== PF3D7_0822800 (U5 small nuclear ribonucleoprotein 40 kDa protein, putative) in Plasmodium falciparum ==

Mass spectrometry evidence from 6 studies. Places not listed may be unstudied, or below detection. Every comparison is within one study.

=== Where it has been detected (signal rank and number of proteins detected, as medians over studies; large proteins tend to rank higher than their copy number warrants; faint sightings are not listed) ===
asexual blood stage (Plasmodium falciparum with Homo sapiens) — no. 880 of 5900 (1 study)
gametocytes — no. 1100 of 4300 (1 study)
cultured cells — no. 1200 of 3800 (2 studies, 980 to 1300)
cultured cells (Plasmodium falciparum with Homo sapiens) — no. 1300 of 2500 (1 study)
stage V gametocytes — no. 1500 of 2300 (1 study)

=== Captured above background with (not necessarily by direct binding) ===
GEXP15-HA-GFP IP vs parental strain IP [anti-GFP immunoprecipitates from soluble extracts of Plasmodium falciparum 3D7 late trophozoites and schizonts]: 3.1x (n=3)